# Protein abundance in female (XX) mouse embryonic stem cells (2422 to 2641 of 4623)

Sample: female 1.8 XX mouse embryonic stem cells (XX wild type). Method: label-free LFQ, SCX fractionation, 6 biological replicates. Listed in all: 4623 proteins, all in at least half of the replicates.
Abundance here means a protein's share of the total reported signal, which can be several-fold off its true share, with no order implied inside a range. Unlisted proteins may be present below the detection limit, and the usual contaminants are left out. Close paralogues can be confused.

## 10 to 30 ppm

| gene | name |
| --- | --- |
| Aamp | Angio-associated migratory cell protein |
| Acbd3 | Golgi resident protein GCP60 |
| Acot8 | Acyl-coenzyme A thioesterase 8 |
| Ada | Adenosine deaminase |
| Adprs | ADP-ribosylhydrolase ARH3 |
| Ak6 | Adenylate kinase isoenzyme 6 |
| Alad | Delta-aminolevulinic acid dehydratase |
| Amdhd2 | N-acetylglucosamine-6-phosphate deacetylase |
| Anapc5 | Anaphase-promoting complex subunit 5 |
| Anapc7 | Anaphase-promoting complex subunit 7 |
| Apeh | Acylamino-acid-releasing enzyme |
| Apoo | MICOS complex subunit Mic26 |
| Arhgap12 | Rho GTPase-activating protein 12 |
| Arl6 | ADP-ribosylation factor-like protein 6 |
| Armt1 | Damage-control phosphatase ARMT1 |
| Asl | Argininosuccinate lyase |
| Asrgl1 | Isoaspartyl peptidase/L-asparaginase |
| Atad2 | ATPase family AAA domain-containing protein 2 |
| Aven | Cell death regulator Aven |
| Bacc1 | BPTF-associated chromatin complex component 1 |
| Bag1 | BAG family molecular chaperone regulator 1 |
| Bag3 | BAG family molecular chaperone regulator 3 |
| Bcam | Basal cell adhesion molecule |
| Bicral | BRD4-interacting chromatin-remodeling complex-associated protein-like |
| Cc2d1b | Coiled-coil and C2 domain-containing protein 1B |
| Cdkn2aip | CDKN2A-interacting protein |
| Cenpe | Centromere-associated protein E |
| Chaf1b | Chromatin assembly factor 1 subunit B |
| Cnot11 | CCR4-NOT transcription complex subunit 11 |
| Cnot2 | CCR4-NOT transcription complex subunit 2 |
| Cnot8 | CCR4-NOT transcription complex subunit 8 |
| Cnpy3 | Protein canopy homolog 3 |
| Cog4 | Conserved oligomeric Golgi complex subunit 4 |
| Cpsf4 | Cleavage and polyadenylation specificity factor subunit 4 |
| Cpsf7 | Cleavage and polyadenylation specificity factor subunit 7 |
| Crebbp | Histone lysine acetyltransferase CREBBP |
| Crk | Adapter molecule crk |
| Ctsa | Lysosomal protective protein |
| Cwf19l2 | CWF19-like protein 2 |
| Dctn3 | Dynactin subunit 3 |
| Ddx49 | Probable ATP-dependent RNA helicase DDX49 |
| Dhrs1 | Dehydrogenase/reductase SDR family member 1 |
| Dhx38 | Pre-mRNA-splicing factor ATP-dependent RNA helicase PRP16 |
| Dmd | Dystrophin |
| Dmxl1 | DmX-like protein 1 |
| Dnaaf10 | Dynein axonemal assembly factor 10 |
| Dnajb12 | DnaJ homolog subfamily B member 12 |
| Dnmt3a | DNA (cytosine-5)-methyltransferase 3A |
| Dnph1 | 5-hydroxymethyl-dUMP N-hydrolase |
| Drap1 | Dr1-associated corepressor |
| Dus3l | tRNA-dihydrouridine(47) synthase [NAD(P)(+)]-like |
| Ebp | 3-beta-hydroxysteroid-Delta(8),Delta(7)-isomerase |
| Ech1 | Delta(3,5)-Delta(2,4)-dienoyl-CoA isomerase, mitochondrial |
| Elavl2/Elavl4 | ELAV-like protein 2 |
| Elp4 | Elongator complex protein 4 |
| Epb41 | Protein 4.1 |
| Espl1 | Separin |
| Exoc3 | Exocyst complex component 3 |
| Fads1 | Acyl-CoA (8-3)-desaturase |
| Fam169a | Soluble lamin-associated protein of 75 kDa |
| Fbxo15 | F-box only protein 15 |
| Fntb | Protein farnesyltransferase subunit beta |
| Fsaf1 | 40S small subunit processome assembly factor 1 |
| Fundc2 | FUN14 domain-containing protein 2 |
| Gak | Cyclin-G-associated kinase |
| Gbf1 | Golgi-specific brefeldin A-resistance guanine nucleotide exchange factor 1 |
| Gemin6 | Gem-associated protein 6 |
| Gfpt1 | Glutamine--fructose-6-phosphate aminotransferase [isomerizing] 1 |
| Gins4 | DNA replication complex GINS protein SLD5 |
| Gmppa | Mannose-1-phosphate guanylyltransferase regulatory subunit alpha |
| Gmppb | Mannose-1-phosphate guanylyltransferase catalytic subunit beta |
| Gnas | Guanine nucleotide-binding protein G(s) subunit alpha isoforms XLas |
| Gnb2 | Guanine nucleotide-binding protein G(I)/G(S)/G(T) subunit beta-2 |
| Gpkow | G-patch domain and KOW motifs-containing protein |
| Gpx7 | Glutathione peroxidase 7 |
| Grsf1 | G-rich sequence factor 1 |
| Gss | Glutathione synthetase |
| Hdac2 | Histone deacetylase 2 |
| Hdac6 | Protein deacetylase HDAC6 |
| Helb | DNA helicase B |
| Hook1 | Protein Hook homolog 1 |
| Hpcal1 | Hippocalcin-like protein 1 |
| Hspbp1 | Hsp70-binding protein 1 |
| Htra1 | Serine protease HTRA1 |
| Ilkap | Integrin-linked kinase-associated serine/threonine phosphatase 2C |
| Impdh1 | Inosine-5'-monophosphate dehydrogenase 1 |
| Ints1 | Integrator complex subunit 1 |
| Isg20l2 | Interferon-stimulated 20 kDa exonuclease-like 2 |
| Isoc2a | Isochorismatase domain-containing protein 2A |
| Isy1 | Pre-mRNA-splicing factor ISY1 homolog |
| Kat7 | Histone acetyltransferase KAT7 |
| Lancl1 | Glutathione S-transferase LANCL1 |
| Larp4b | La-related protein 4B |
| Lpcat3 | Lysophospholipid acyltransferase 5 |
| Lrch2 | Leucine-rich repeat and calponin homology domain-containing protein 2 |
| Lsm14b | Protein LSM14 homolog B |
| Mavs | Mitochondrial antiviral-signaling protein |
| Med17 | Mediator of RNA polymerase II transcription subunit 17 |
| Mical1 | [F-actin]-monooxygenase MICAL1 |
| Mkrn1 | E3 ubiquitin-protein ligase makorin-1 |
| Mob1a/Mob1b | MOB kinase activator 1A |
| Morc1 | MORC family CW-type zinc finger protein 1 |
| Mrpl16 | Large ribosomal subunit protein uL16m |
| Mrpl19 | Large ribosomal subunit protein bL19m |
| Mrpl45 | Large ribosomal subunit protein mL45 |
| Mrps15 | Small ribosomal subunit protein uS15m |
| Mrps17 | Small ribosomal subunit protein uS17m |
| Mrps2 | Small ribosomal subunit protein uS2m |
| Mrps25 | Small ribosomal subunit protein mS25 |
| Mrps26 | Small ribosomal subunit protein mS26 |
| Mrps31 | Small ribosomal subunit protein mS31 |
| Msi2 | RNA-binding protein Musashi homolog 2 |
| Mtarc2 | Mitochondrial amidoxime reducing component 2 |
| Mtmr12 | Myotubularin-related protein 12 |
| Mybl2 | Myb-related protein B |
| Myo1c | Unconventional myosin-Ic |
| Ncln | BOS complex subunit NCLN |
| Ncor1 | Nuclear receptor corepressor 1 |
| Ndc80 | Kinetochore protein NDC80 homolog |
| Ndufb3 | NADH dehydrogenase [ubiquinone] 1 beta subcomplex subunit 3 |
| Nelfb | Negative elongation factor B |
| Nisch | Nischarin |
| Nnt | NAD(P) transhydrogenase, mitochondrial |
| Nop9 | Nucleolar protein 9 |
| Nubp1 | Cytosolic Fe-S cluster assembly factor NUBP1 |
| Nup210 | Nuclear pore membrane glycoprotein 210 |
| Nup62cl | Nucleoporin 62 C-terminal like |
| Nxn | Nucleoredoxin |
| Ostf1 | Osteoclast-stimulating factor 1 |
| Pam16 | Mitochondrial import inner membrane translocase subunit TIM16 |
| Parp2 | Poly [ADP-ribose] polymerase 2 |
| Paxbp1 | PAX3- and PAX7-binding protein 1 |
| Pbk | Lymphokine-activated killer T-cell-originated protein kinase |
| Pcbp4 | Poly(rC)-binding protein 4 |
| Pdcd6 | Programmed cell death protein 6 |
| Pikfyve | 1-phosphatidylinositol 3-phosphate 5-kinase |
| Plcg1 | 1-phosphatidylinositol 4,5-bisphosphate phosphodiesterase gamma-1 |
| Plxna1 | Plexin-A1 |
| Pnma6e | PNMA family member 6E |
| Poglut1 | Protein O-glucosyltransferase 1 |
| Poldip2 | Polymerase delta-interacting protein 2 |
| Polr3b | DNA-directed RNA polymerase III subunit RPC2 |
| Ppil3 | Peptidyl-prolyl cis-trans isomerase-like 3 |
| Ppip5k2 | Inositol hexakisphosphate and diphosphoinositol-pentakisphosphate kinase 2 |
| Ppp2r5c | Serine/threonine-protein phosphatase 2A 56 kDa regulatory subunit gamma isoform |
| Ppp2r5e | Serine/threonine-protein phosphatase 2A 56 kDa regulatory subunit epsilon isoform |
| Ppp4c | Serine/threonine-protein phosphatase 4 catalytic subunit |
| Prkaca | cAMP-dependent protein kinase catalytic subunit alpha |
| Prkar2a | cAMP-dependent protein kinase type II-alpha regulatory subunit |
| Prpf38a | Pre-mRNA-splicing factor 38A |
| Prpf38b | Pre-mRNA-splicing factor 38B |
| Psmg3 | Proteasome assembly chaperone 3 |
| Ptk2 | Focal adhesion kinase 1 |
| Rab10 | Ras-related protein Rab-10 |
| Raf1 | RAF proto-oncogene serine/threonine-protein kinase |
| Rbm6 | RNA binding motif protein 6 |
| Renbp | N-acylglucosamine 2-epimerase |
| Resf1 | Retroelement silencing factor 1 |
| Rhot1 | Mitochondrial Rho GTPase 1 |
| Rnf181 | E3 ubiquitin-protein ligase RNF181 |
| Rnf20 | E3 ubiquitin-protein ligase BRE1A |
| Rps19bp1 | Active regulator of SIRT1 |
| Rrp15 | RRP15-like protein |
| Rsrc2 | Arginine/serine-rich coiled-coil protein 2 |
| Sap130 | Histone deacetylase complex subunit SAP130 |
| Scaf11 | SR-related CTD-associated factor 11 |
| Sec16a | Protein transport protein Sec16A |
| Sec24a | Protein transport protein Sec24A |
| Ska3 | SKA complex subunit 3 |
| Slc38a4 | Sodium-coupled neutral amino acid transporter 4 |
| Slu7 | Pre-mRNA-splicing factor SLU7 |
| Slx9 | Ribosome biogenesis protein SLX9 homolog |
| Smg1 | Serine/threonine-protein kinase SMG1 |
| Snap47 | Synaptosomal-associated protein 47 |
| Snrnp27 | U4/U6.U5 small nuclear ribonucleoprotein 27 kDa protein |
| Snx9 | Sorting nexin-9 |
| Spin1 | Spindlin-1 |
| Srpk2 | SRSF protein kinase 2 |
| Srsf4 | Serine/arginine-rich splicing factor 4 |
| Stk38 | Serine/threonine-protein kinase 38 |
| Sugp1 | SURP and G-patch domain-containing protein 1 |
| Supt4h1b/Supt4h1a | Transcription elongation factor SPT4-B |
| Taf10 | Transcription initiation factor TFIID subunit 10 |
| Tcf20 | Transcription factor 20 |
| Tfe3 | Transcription factor E3 |
| Tgs1 | Trimethylguanosine synthase |
| Thada | tRNA (32-2'-O)-methyltransferase regulator THADA |
| Timm10 | Mitochondrial import inner membrane translocase subunit Tim10 |
| Timm23 | Mitochondrial import inner membrane translocase subunit Tim23 |
| Tollip | Toll-interacting protein |
| Tox4 | TOX high mobility group box family member 4 |
| Trim27 | Zinc finger protein RFP |
| Trir | Telomerase RNA component interacting RNase |
| Trrap | Transformation/transcription domain-associated protein |
| Ttc4 | Tetratricopeptide repeat protein 4 |
| Txn2 | Thioredoxin, mitochondrial |
| Txnl4a | Thioredoxin-like protein 4A |
| Ufl1 | E3 UFM1-protein ligase 1 |
| Upf2 | Regulator of nonsense transcripts 2 |
| Urod | Uroporphyrinogen decarboxylase |
| Use1 | Vesicle transport protein USE1 |
| Usp19 | Ubiquitin carboxyl-terminal hydrolase 19 |
| Usp24 | Ubiquitin carboxyl-terminal hydrolase 24 |
| Utrn | Utrophin |
| Wasf2 | Actin-binding protein WASF2 |
| Washc4 | WASH complex subunit 4 |
| Wdr45 | WD repeat domain phosphoinositide-interacting protein 4 |
| Wdr48 | WD repeat-containing protein 48 |
| Xpo4 | Exportin-4 |
| Xrcc1 | DNA repair protein XRCC1 |
| Yap1 | Transcriptional coactivator YAP1 |
| Yy1 | Transcriptional repressor protein YY1 |
| Zbtb8os | Protein archease |
| Zc3h14 | Zinc finger CCCH domain-containing protein 14 |
| Zfp384 | Zinc finger protein 384 |
| Zmym2 | Zinc finger MYM-type protein 2 |
| Zmym3 | Zinc finger MYM-type protein 3 |
| Zmym4 | Zinc finger MYM-type protein 4 |
| Znf48 | Zinc finger protein 48 |
| Zng1 | Zinc-regulated GTPase metalloprotein activator 1 |